## Glucose dehydrogenase (gcd), Pseudomonas aeruginosa

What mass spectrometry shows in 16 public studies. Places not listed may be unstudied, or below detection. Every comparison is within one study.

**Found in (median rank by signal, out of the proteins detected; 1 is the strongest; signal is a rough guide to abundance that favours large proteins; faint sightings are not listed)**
- cultured cells (Pseudomonas aeruginosa with Pseudomonas phage WCHPA-P1) [rank 280 of 3400 (1 study)]
- cultured cells (Pseudomonas aeruginosa with Pseudomonas phage phiKZ) [rank 420 of 3000 (2 studies, 290 to 550)]
- pellicle biofilm [rank 550 of 1800 (1 study)]
- cultured cells [rank 890 of 2800 (11 studies, middle half 530 to 1200)]
- intracellular in epithelial cells (Pseudomonas aeruginosa with Homo sapiens) [rank 2100 of 4200 (1 study)]

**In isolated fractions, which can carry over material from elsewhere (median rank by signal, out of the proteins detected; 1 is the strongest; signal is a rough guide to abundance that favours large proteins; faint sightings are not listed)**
- cultured cells, extracellular vesicles [rank 150 of 1200 (1 study)]
- cultured cells, soluble fraction [rank 640 of 2200 (1 study)]

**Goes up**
- Pseudomonas aeruginosa clinical isolate LESB58 grown in cation-adjusted Mueller-Hinton broth; hydrogen peroxide (2 h) vs untreated 2 h control: 2.4x (n=4)
- Pseudomonas aeruginosa clinical isolate LESB58 grown in cation-adjusted Mueller-Hinton broth; carbenicillin (4 h) vs untreated 4 h control: 3.7x (n=4)
- Pseudomonas aeruginosa cultured in LB medium to early stationary phase; oxaborole-resistant mutant 11 vs wild type: 1.9x (n=4)

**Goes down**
- Pseudomonas aeruginosa PA14 cultures; SsoPox W263I lactonase vs inactive SsoPox 5A8: 2.8x (n=4)
- Pseudomonas aeruginosa PA14 cultures; GcL lactonase vs inactive SsoPox 5A8: 2.4x (n=4)
- Pseudomonas aeruginosa PA14 cultures; SsoPox W263I plus GcL lactonases vs inactive SsoPox 5A8: 2.7x (n=4)
- Pseudomonas aeruginosa UCBPP-PA14 cells in MOPS minimal medium; nutrient-replete growth vs 48 h nitrogen starvation: 4.1x (n=4)